## ydiP, Type II methyltransferase M2.BsuMI, Bacillus subtilis

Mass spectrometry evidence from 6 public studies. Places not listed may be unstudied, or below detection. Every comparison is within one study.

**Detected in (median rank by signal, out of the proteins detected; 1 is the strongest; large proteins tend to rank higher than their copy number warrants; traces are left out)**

- cultured cells	no. 570 of 1700 (5 studies, 510 to 1200)
- pellicle biofilm	no. 1400 of 2500 (1 study)

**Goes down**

- Bacillus subtilis PY79 wild-type cells; 3% ethanol (60 min) vs untreated: 4× (n=3)
- Bacillus subtilis PY79 cells with clean deletion of rsbRA-rsbS and all other stressosome components; 3% ethanol (60 min) vs untreated, in stressosome deletion strain: 4.7× (n=3)
- Bacillus subtilis PY79 cells with stop codons in rsbRA and rsbS and deletion of other stressosome components; 3% ethanol (60 min) vs untreated, in rsbRA/rsbS stop-codon strain: 4.5× (n=3)
- Bacillus subtilis cultures grown in LB medium at 37 °C; 15 min at 54 °C vs before heat shock, wild type: 2.2× (n=3)
- Bacillus subtilis cultures grown in LB medium at 37 °C; 30 min at 54 °C vs before heat shock, wild type: 3.1× (n=3)
- Bacillus subtilis cultures grown in LB medium at 37 °C; 60 min at 54 °C vs before heat shock, wild type: 5× (n=3)
- Bacillus subtilis cultures grown in LB medium at 37 °C; 30 min at 54 °C vs before heat shock, ymcA deletion: 2.5× (n=3)
- Bacillus subtilis cultures grown in LB medium at 37 °C; 60 min at 54 °C vs before heat shock, ymcA deletion: 6× (n=3)
- pellicle biofilm of Bacillus subtilis NCIB 3610; 20 h vs 8 h of biofilm growth: 1.9× (n=3)
- pellicle biofilm of Bacillus subtilis NCIB 3610; 32 h vs 8 h of biofilm growth: 1.7× (n=3)